## NT5C2 – Cytosolic purine 5'-nucleotidase in Sus scrofa

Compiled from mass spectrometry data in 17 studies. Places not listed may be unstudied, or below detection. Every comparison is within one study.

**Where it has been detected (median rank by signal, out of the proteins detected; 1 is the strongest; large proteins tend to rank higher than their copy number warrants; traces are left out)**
* airway leukocytes	rank 670 of 2400 (1 study)
* peripheral blood mononuclear cells	rank 800 of 2800 (1 study)
* liver	rank 1200 of 5600 (1 study)
* pituitary gland	rank 1400 of 6400 (1 study)
* pancreatic ductal organoids	rank 1900 of 8300 (1 study)
* skeletal muscle	rank 1400 of 3000 (1 study)
* lung lower lobe	rank 1500 of 3200 (1 study)
* lung upper lobe	rank 1500 of 2900 (1 study)
* lung	rank 1900 of 4600 (1 study)
* lung	rank 1800 of 4200 (2 studies, 1300 to 2300)
* anterior pituitary cells	rank 2600 of 6400 (1 study)
* caudate nucleus	rank 2400 of 5100 (1 study)
* longissimus dorsi muscle	rank 2400 of 5100 (1 study)
* left atrium	rank 2500 of 5200 (1 study)
* cerebral cortex	rank 2400 of 4600 (1 study)
* left ventricle	rank 2500 of 5000 (1 study)
* right atrium	rank 2500 of 5200 (1 study)
* pancreas	rank 3000 of 6500 (2 studies, 2200 to 3700)
* kidney	rank 2200 of 3300 (1 study)
* right ventricle	rank 2700 of 5000 (1 study)
* endometrium	rank 2700 of 5100 (1 study)

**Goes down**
* 6 months vs 0 months old, large-body Lijiang pigs, in longissimus dorsi muscle of large-body Lijiang pigs: 1.6-fold (n=3)
* 6 months vs 0 months old, small-body Lijiang pigs, in longissimus dorsi muscle of small-body Lijiang pigs: 1.9-fold (n=3)